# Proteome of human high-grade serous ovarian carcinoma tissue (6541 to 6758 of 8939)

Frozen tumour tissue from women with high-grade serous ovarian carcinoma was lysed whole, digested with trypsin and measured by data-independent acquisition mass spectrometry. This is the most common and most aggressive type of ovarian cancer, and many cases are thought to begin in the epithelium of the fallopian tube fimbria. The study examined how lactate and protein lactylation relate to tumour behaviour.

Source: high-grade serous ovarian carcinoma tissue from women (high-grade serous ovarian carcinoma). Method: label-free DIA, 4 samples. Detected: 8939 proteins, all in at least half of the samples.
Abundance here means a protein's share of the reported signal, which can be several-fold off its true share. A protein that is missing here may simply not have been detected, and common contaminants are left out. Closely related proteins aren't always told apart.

| rank | gene | name | share (ppm) | seen in |
| --- | --- | --- | --- | --- |
| 6541 | ZWILCH | Protein zwilch homolog | 7.1 | 4/4 |
| 6542 | RHBDF2 | Inactive rhomboid protein 2 | 7.1 | 4/4 |
| 6543 | DPY19L3 | Protein C-mannosyl-transferase DPY19L3 | 7.1 | 4/4 |
| 6544 | TBC1D22B | TBC1 domain family member 22B | 7.1 | 4/4 |
| 6545 | MME | Neprilysin | 7.1 | 4/4 |
| 6546 | CRMP1 | Dihydropyrimidinase-related protein 1 | 7.1 | 4/4 |
| 6547 | JAM3 | Junctional adhesion molecule C | 7 | 3/4 |
| 6548 | IFT88 | Intraflagellar transport protein 88 homolog | 7 | 4/4 |
| 6549 | ITGB8 | Integrin beta-8 | 7 | 4/4 |
| 6550 | DCAF5 | DDB1- and CUL4-associated factor 5 | 7 | 3/4 |
| 6551 | PTDSS2 | Phosphatidylserine synthase 2 | 7 | 4/4 |
| 6552 | NRGN | Neurogranin | 7 | 3/4 |
| 6553 | WDR45 | WD repeat domain phosphoinositide-interacting protein 4 | 7 | 4/4 |
| 6554 | MAGED1 | Melanoma-associated antigen D1 | 7 | 4/4 |
| 6555 | DHX35 | Probable ATP-dependent RNA helicase DHX35 | 7 | 4/4 |
| 6556 | BIRC2 | Baculoviral IAP repeat-containing protein 2 | 7 | 4/4 |
| 6557 | HS6ST1 | Heparan-sulfate 6-O-sulfotransferase 1 | 7 | 4/4 |
| 6558 | MTMR10 | Myotubularin-related protein 10 | 7 | 3/4 |
| 6559 | SLC25A32 | Solute carrier family 25 member 32 | 7 | 4/4 |
| 6560 | SPEN | Msx2-interacting protein | 7 | 4/4 |
| 6561 | ZNF460 | Zinc finger protein 460 | 7 | 4/4 |
| 6562 | MZT1 | Mitotic-spindle organizing protein 1 | 7 | 4/4 |
| 6563 | DDR2 | Discoidin domain-containing receptor 2 | 7 | 4/4 |
| 6564 | HOXD4 | Homeobox protein Hox-D4 | 7 | 4/4 |
| 6565 | SARM1 | NAD(+) hydrolase SARM1 | 7 | 4/4 |
| 6566 | PRKD1 | Serine/threonine-protein kinase D1 | 7 | 4/4 |
| 6567 | PPIL2 | RING-type E3 ubiquitin-protein ligase PPIL2 | 7 | 4/4 |
| 6568 | SLC39A6 | Zinc transporter ZIP6 | 7 | 4/4 |
| 6569 | VPS37B | Vacuolar protein sorting-associated protein 37B | 7 | 4/4 |
| 6570 | MAP7D3 | MAP7 domain-containing protein 3 | 7 | 4/4 |
| 6571 | UTP25 | U3 small nucleolar RNA-associated protein 25 homolog | 6.9 | 4/4 |
| 6572 | TMEM63B | Mechanosensitive cation channel TMEM63B | 6.9 | 4/4 |
| 6573 | ADAP1 | Arf-GAP with dual PH domain-containing protein 1 | 6.9 | 2/4 |
| 6574 | STK25 | Serine/threonine-protein kinase 25 | 6.9 | 4/4 |
| 6575 | DCAF10 | DDB1- and CUL4-associated factor 10 | 6.9 | 4/4 |
| 6576 | ORC3 | Origin recognition complex subunit 3 | 6.9 | 4/4 |
| 6577 | NFRKB | Nuclear factor related to kappa-B-binding protein | 6.9 | 4/4 |
| 6578 | CYP2J2 | Cytochrome P450 2J2 | 6.9 | 3/4 |
| 6579 | TATDN3 | Deoxyribonuclease TATDN3 | 6.9 | 4/4 |
| 6580 | NRBF2 | Nuclear receptor-binding factor 2 | 6.9 | 4/4 |
| 6581 | SOX17 | Transcription factor SOX-17 | 6.9 | 4/4 |
| 6582 | IFT172 | Intraflagellar transport protein 172 homolog | 6.9 | 4/4 |
| 6583 | CCM2 | Cerebral cavernous malformations 2 protein | 6.9 | 4/4 |
| 6584 | SURF2 | Surfeit locus protein 2 | 6.9 | 4/4 |
| 6585 | ARHGAP8 | Rho GTPase-activating protein 8 | 6.9 | 4/4 |
| 6586 | TMEM184C | Transmembrane protein 184C | 6.9 | 4/4 |
| 6587 | DNAJA4 | DnaJ homolog subfamily A member 4 | 6.9 | 4/4 |
| 6588 | NEDD4 | E3 ubiquitin-protein ligase NEDD4 | 6.9 | 4/4 |
| 6589 | PPFIBP2 | Liprin-beta-2 | 6.9 | 4/4 |
| 6590 | PHF3 | PHD finger protein 3 | 6.8 | 4/4 |
| 6591 | SSNA1 | Microtubule nucleation factor SSNA1 | 6.8 | 4/4 |
| 6592 | ZBTB10 | Zinc finger and BTB domain-containing protein 10 | 6.8 | 4/4 |
| 6593 | PPP1R12C | Protein phosphatase 1 regulatory subunit 12C | 6.8 | 4/4 |
| 6594 | THAP4 | Peroxynitrite isomerase THAP4 | 6.8 | 3/4 |
| 6595 | MAPK8 | Mitogen-activated protein kinase 8 | 6.8 | 4/4 |
| 6596 | SLIT2 | Slit homolog 2 protein | 6.8 | 4/4 |
| 6597 | ITGAL | Integrin alpha-L | 6.8 | 4/4 |
| 6598 | LDHD | Probable D-lactate dehydrogenase, mitochondrial | 6.8 | 3/4 |
| 6599 | ZMYM2 | Zinc finger MYM-type protein 2 | 6.8 | 4/4 |
| 6600 | PORCN | Protein-serine O-palmitoleoyltransferase porcupine | 6.8 | 3/4 |
| 6601 | DICER1 | Endoribonuclease Dicer | 6.8 | 4/4 |
| 6602 | MTMR2 | Phosphatidylinositol-3,5-bisphosphate 3-phosphatase MTMR2 | 6.8 | 4/4 |
| 6603 | IGHV1-24 | Immunoglobulin heavy variable 1-24 | 6.8 | 4/4 |
| 6604 | SETD7 | Histone-lysine N-methyltransferase SETD7 | 6.8 | 4/4 |
| 6605 | NOL4L | Nucleolar protein 4-like | 6.8 | 4/4 |
| 6606 | KATNA1 | Katanin p60 ATPase-containing subunit A1 | 6.8 | 4/4 |
| 6607 | WDR89 | WD repeat-containing protein 89 | 6.8 | 4/4 |
| 6608 | DCAF16 | DDB1- and CUL4-associated factor 16 | 6.8 | 3/4 |
| 6609 | MPLKIP | M-phase-specific PLK1-interacting protein | 6.8 | 4/4 |
| 6610 | PXMP4 | Peroxisomal membrane protein 4 | 6.8 | 4/4 |
| 6611 | SFRP4 | Secreted frizzled-related protein 4 | 6.8 | 4/4 |
| 6612 | FPGS | Folylpolyglutamate synthase, mitochondrial | 6.8 | 4/4 |
| 6613 | PLEKHA1 | Pleckstrin homology domain-containing family A member 1 | 6.8 | 4/4 |
| 6614 | PARG | Poly(ADP-ribose) glycohydrolase | 6.8 | 4/4 |
| 6615 | EP300 | Histone acetyltransferase p300 | 6.8 | 4/4 |
| 6616 | RPS6KA5 | Ribosomal protein S6 kinase alpha-5 | 6.8 | 4/4 |
| 6617 | DOCK5 | Dedicator of cytokinesis protein 5 | 6.8 | 4/4 |
| 6618 | POLR3H | DNA-directed RNA polymerase III subunit RPC8 | 6.8 | 4/4 |
| 6619 | TMEM94 | Transmembrane protein 94 | 6.8 | 4/4 |
| 6620 | C11orf96 | Uncharacterized protein C11orf96 | 6.8 | 4/4 |
| 6621 | DENND11 | DENN domain-containing protein 11 | 6.7 | 4/4 |
| 6622 | FERRY3 | Ferry endosomal RAB5 effector complex subunit 3 | 6.7 | 4/4 |
| 6623 | AP5Z1 | AP-5 complex subunit zeta-1 | 6.7 | 4/4 |
| 6624 | GLT8D1 | Glycosyltransferase 8 domain-containing protein 1 | 6.7 | 4/4 |
| 6625 | TMEM30B | Cell cycle control protein 50B | 6.7 | 4/4 |
| 6626 | MASP1 | Mannan-binding lectin serine protease 1 | 6.7 | 4/4 |
| 6627 | MIS12 | Protein MIS12 homolog | 6.7 | 4/4 |
| 6628 | TLK1 | Serine/threonine-protein kinase tousled-like 1 | 6.7 | 4/4 |
| 6629 | INA | Alpha-internexin | 6.7 | 4/4 |
| 6630 | SERINC3 | Serine incorporator 3 | 6.7 | 4/4 |
| 6631 | MAP2 | Microtubule-associated protein 2 | 6.7 | 4/4 |
| 6632 | CPEB4 | Cytoplasmic polyadenylation element-binding protein 4 | 6.7 | 4/4 |
| 6633 | IQSEC1 | IQ motif and SEC7 domain-containing protein 1 | 6.7 | 4/4 |
| 6634 | BRPF1 | Peregrin | 6.7 | 3/4 |
| 6635 | THAP12 | 52 kDa repressor of the inhibitor of the protein kinase | 6.7 | 4/4 |
| 6636 | ZNF593 | Zinc finger protein 593 | 6.7 | 4/4 |
| 6637 | WBP4 | WW domain-binding protein 4 | 6.7 | 4/4 |
| 6638 | FBXL20 | F-box/LRR-repeat protein 20 | 6.7 | 4/4 |
| 6639 | WDR20 | WD repeat-containing protein 20 | 6.7 | 4/4 |
| 6640 | SMPD2 | Sphingomyelin phosphodiesterase 2 | 6.7 | 4/4 |
| 6641 | CEBPZOS | Protein CEBPZOS | 6.7 | 4/4 |
| 6642 | NOP53 | Ribosome biogenesis protein NOP53 | 6.7 | 4/4 |
| 6643 | TMEM119 | Transmembrane protein 119 | 6.7 | 4/4 |
| 6644 | TOP3B | DNA topoisomerase 3-beta-1 | 6.7 | 4/4 |
| 6645 | CAND2 | Cullin-associated NEDD8-dissociated protein 2 | 6.7 | 4/4 |
| 6646 | STX16 | Syntaxin-16 | 6.7 | 4/4 |
| 6647 | CCNT2 | Cyclin-T2 | 6.6 | 3/4 |
| 6648 | ALMS1 | Centrosome-associated protein ALMS1 | 6.6 | 4/4 |
| 6649 | GANC | Neutral alpha-glucosidase C | 6.6 | 4/4 |
| 6650 | DGKZ | Diacylglycerol kinase zeta | 6.6 | 4/4 |
| 6651 | TECPR2 | Tectonin beta-propeller repeat-containing protein 2 | 6.6 | 4/4 |
| 6652 | AP3M2 | AP-3 complex subunit mu-2 | 6.6 | 4/4 |
| 6653 | ETNK1 | Ethanolamine kinase 1 | 6.6 | 4/4 |
| 6654 | RIN1 | Ras and Rab interactor 1 | 6.6 | 3/4 |
| 6655 | CRYBG3 | Very large A-kinase anchor protein | 6.6 | 4/4 |
| 6656 | HAUS5 | HAUS augmin-like complex subunit 5 | 6.6 | 4/4 |
| 6657 | TTC39B | Tetratricopeptide repeat protein 39B | 6.6 | 4/4 |
| 6658 | ACOX2 | Peroxisomal acyl-coenzyme A oxidase 2 | 6.6 | 4/4 |
| 6659 | DNAJC16 | DnaJ homolog subfamily C member 16 | 6.6 | 4/4 |
| 6660 | ITPKB | Inositol-trisphosphate 3-kinase B | 6.6 | 4/4 |
| 6661 | IGLV9-49 | Immunoglobulin lambda variable 9-49 | 6.6 | 4/4 |
| 6662 | KIF5C | Kinesin heavy chain isoform 5C | 6.6 | 4/4 |
| 6663 | RGS19 | Regulator of G-protein signaling 19 | 6.6 | 4/4 |
| 6664 | NAPEPLD | N-acyl-phosphatidylethanolamine-hydrolyzing phospholipase D | 6.6 | 4/4 |
| 6665 | DENND4B | DENN domain-containing protein 4B | 6.6 | 4/4 |
| 6666 | WDR6 | tRNA (34-2'-O)-methyltransferase regulator WDR6 | 6.6 | 4/4 |
| 6667 | PSMG4 | Proteasome assembly chaperone 4 | 6.6 | 4/4 |
| 6668 | MED20 | Mediator of RNA polymerase II transcription subunit 20 | 6.6 | 4/4 |
| 6669 | RC3H1 | Roquin-1 | 6.6 | 4/4 |
| 6670 | LPIN2 | Phosphatidate phosphatase LPIN2 | 6.6 | 4/4 |
| 6671 | SDHAF3 | Succinate dehydrogenase assembly factor 3, mitochondrial | 6.6 | 4/4 |
| 6672 | HERC1 | Probable E3 ubiquitin-protein ligase HERC1 | 6.6 | 4/4 |
| 6673 | CD68 | Macrosialin | 6.6 | 4/4 |
| 6674 | YBEY | Endoribonuclease YbeY | 6.6 | 3/4 |
| 6675 | TBC1D20 | TBC1 domain family member 20 | 6.6 | 4/4 |
| 6676 | TAF2 | Transcription initiation factor TFIID subunit 2 | 6.6 | 4/4 |
| 6677 | IGHV1-46 | Immunoglobulin heavy variable 1-46 | 6.6 | 4/4 |
| 6678 | CCDC186 | Coiled-coil domain-containing protein 186 | 6.6 | 4/4 |
| 6679 | SACS | Sacsin | 6.6 | 4/4 |
| 6680 | C11orf52 | Uncharacterized protein C11orf52 | 6.5 | 4/4 |
| 6681 | SPC25 | Kinetochore protein Spc25 | 6.5 | 4/4 |
| 6682 | AJUBA | LIM domain-containing protein ajuba | 6.5 | 3/4 |
| 6683 | HYCC1 | Hyccin | 6.5 | 4/4 |
| 6684 | EEF1AKMT1 | EEF1A lysine methyltransferase 1 | 6.5 | 4/4 |
| 6685 | CMTM4 | CKLF-like MARVEL transmembrane domain-containing protein 4 | 6.5 | 4/4 |
| 6686 | CYLD | Ubiquitin carboxyl-terminal hydrolase CYLD | 6.5 | 4/4 |
| 6687 | PLEKHG3 | Pleckstrin homology domain-containing family G member 3 | 6.5 | 4/4 |
| 6688 | CA5B | Carbonic anhydrase 5B, mitochondrial | 6.5 | 4/4 |
| 6689 | TTC28 | Tetratricopeptide repeat protein 28 | 6.5 | 4/4 |
| 6690 | NCAPG2 | Condensin-2 complex subunit G2 | 6.5 | 4/4 |
| 6691 | ERBB4 | Receptor tyrosine-protein kinase erbB-4 | 6.5 | 3/4 |
| 6692 | PRR15 | Proline-rich protein 15 | 6.5 | 4/4 |
| 6693 | ZNF629 | Zinc finger protein 629 | 6.5 | 4/4 |
| 6694 | DNAJC17 | DnaJ homolog subfamily C member 17 | 6.5 | 4/4 |
| 6695 | MMP7 | Matrilysin | 6.5 | 3/4 |
| 6696 | IGHV3-38 | Probable non-functional immunoglobulin heavy variable 3-38 | 6.5 | 4/4 |
| 6697 | EEIG1 | Early estrogen-induced gene 1 protein | 6.5 | 3/4 |
| 6698 | SBF1 | Myotubularin-related protein 5 | 6.5 | 4/4 |
| 6699 | ITSN2 | Intersectin-2 | 6.5 | 4/4 |
| 6700 | TYMS | Thymidylate synthase | 6.5 | 4/4 |
| 6701 | KIF20A | Kinesin-like protein KIF20A | 6.5 | 4/4 |
| 6702 | SMAD1 | Mothers against decapentaplegic homolog 1 | 6.5 | 4/4 |
| 6703 | UIMC1 | BRCA1-A complex subunit RAP80 | 6.5 | 4/4 |
| 6704 | NOVA2 | RNA-binding protein Nova-2 | 6.5 | 2/4 |
| 6705 | TMEM132A | Transmembrane protein 132A | 6.5 | 4/4 |
| 6706 | PAN2 | PAN2-PAN3 deadenylation complex catalytic subunit PAN2 | 6.5 | 4/4 |
| 6707 | PHF10 | PHD finger protein 10 | 6.5 | 4/4 |
| 6708 | CNST | Consortin | 6.5 | 4/4 |
| 6709 | GAREM1 | GRB2-associated and regulator of MAPK protein 1 | 6.5 | 3/4 |
| 6710 | GGT3P/GGT1 | Putative glutathione hydrolase 3 proenzyme | 6.5 | 3/4 |
| 6711 | RNF149 | E3 ubiquitin-protein ligase RNF149 | 6.5 | 4/4 |
| 6712 | COPRS | Coordinator of PRMT5 and differentiation stimulator | 6.5 | 4/4 |
| 6713 | CTNNBIP1 | Beta-catenin-interacting protein 1 | 6.5 | 4/4 |
| 6714 | UBL7 | Ubiquitin-like protein 7 | 6.5 | 4/4 |
| 6715 | NUDT15 | Nucleotide triphosphate diphosphatase NUDT15 | 6.4 | 3/4 |
| 6716 | SLC7A6OS | Probable RNA polymerase II nuclear localization protein SLC7A6OS | 6.4 | 4/4 |
| 6717 | EMB | Embigin | 6.4 | 4/4 |
| 6718 | ARHGEF40 | Rho guanine nucleotide exchange factor 40 | 6.4 | 4/4 |
| 6719 | TMCO4 | Transmembrane and coiled-coil domain-containing protein 4 | 6.4 | 4/4 |
| 6720 | PTPRJ | Receptor-type tyrosine-protein phosphatase eta | 6.4 | 4/4 |
| 6721 | SOWAHA | Ankyrin repeat domain-containing protein SOWAHA | 6.4 | 3/4 |
| 6722 | TBC1D25 | TBC1 domain family member 25 | 6.4 | 3/4 |
| 6723 | ACADL | Long-chain specific acyl-CoA dehydrogenase, mitochondrial | 6.4 | 3/4 |
| 6724 | CLASRP | CLK4-associating serine/arginine rich protein | 6.4 | 4/4 |
| 6725 | INPP4A | Inositol polyphosphate-4-phosphatase type I A | 6.4 | 4/4 |
| 6726 | STARD3NL | STARD3 N-terminal-like protein | 6.4 | 4/4 |
| 6727 | EOGT | EGF domain-specific O-linked N-acetylglucosamine transferase | 6.4 | 4/4 |
| 6728 | CNOT8 | CCR4-NOT transcription complex subunit 8 | 6.4 | 4/4 |
| 6729 | FBRSL1 | Fibrosin-1-like protein | 6.4 | 4/4 |
| 6730 | FCHSD1 | F-BAR and double SH3 domains protein 1 | 6.4 | 4/4 |
| 6731 | ZNF503 | Zinc finger protein 503 | 6.4 | 4/4 |
| 6732 | PTAR1 | Protein prenyltransferase alpha subunit repeat-containing protein 1 | 6.4 | 4/4 |
| 6733 | GIMAP5 | GTPase IMAP family member 5 | 6.4 | 4/4 |
| 6734 | RNASE6 | Ribonuclease K6 | 6.4 | 4/4 |
| 6735 | IQCB1 | IQ calmodulin-binding motif-containing protein 1 | 6.4 | 4/4 |
| 6736 | ZNF574 | Zinc finger protein 574 | 6.4 | 4/4 |
| 6737 | DCLRE1C | Protein artemis | 6.4 | 3/4 |
| 6738 | DNALI1 | Axonemal dynein light intermediate polypeptide 1 | 6.4 | 4/4 |
| 6739 | AGMAT | Guanidino acid hydrolase, mitochondrial | 6.4 | 3/4 |
| 6740 | IGKV1-16 | Immunoglobulin kappa variable 1-16 | 6.4 | 4/4 |
| 6741 | SRPX | Sushi repeat-containing protein SRPX | 6.4 | 4/4 |
| 6742 | TGS1 | Trimethylguanosine synthase | 6.4 | 4/4 |
| 6743 | AP4M1 | AP-4 complex subunit mu-1 | 6.4 | 3/4 |
| 6744 | GINS4 | DNA replication complex GINS protein SLD5 | 6.3 | 3/4 |
| 6745 | PLCB1 | 1-phosphatidylinositol 4,5-bisphosphate phosphodiesterase beta-1 | 6.3 | 4/4 |
| 6746 | ENTPD5 | Nucleoside diphosphate phosphatase ENTPD5 | 6.3 | 4/4 |
| 6747 | WASHC2C | WASH complex subunit 2C | 6.3 | 4/4 |
| 6748 | TIMP2 | Metalloproteinase inhibitor 2 | 6.3 | 4/4 |
| 6749 | PATZ1 | POZ-, AT hook-, and zinc finger-containing protein 1 | 6.3 | 4/4 |
| 6750 | SLC8A1 | Sodium/calcium exchanger 1 | 6.3 | 4/4 |
| 6751 | PAXIP1 | PAX-interacting protein 1 | 6.3 | 4/4 |
| 6752 | BIN3 | Bridging integrator 3 | 6.3 | 4/4 |
| 6753 | OSBPL5 | Oxysterol-binding protein-related protein 5 | 6.3 | 4/4 |
| 6754 | TMEM259 | Membralin | 6.3 | 4/4 |
| 6755 | C3orf38 | Uncharacterized protein C3orf38 | 6.3 | 4/4 |
| 6756 | CTU2 | Cytoplasmic tRNA 2-thiolation protein 2 | 6.3 | 4/4 |
| 6757 | DLGAP5 | Disks large-associated protein 5 | 6.3 | 4/4 |
| 6758 | CAMSAP2 | Calmodulin-regulated spectrin-associated protein 2 | 6.3 | 4/4 |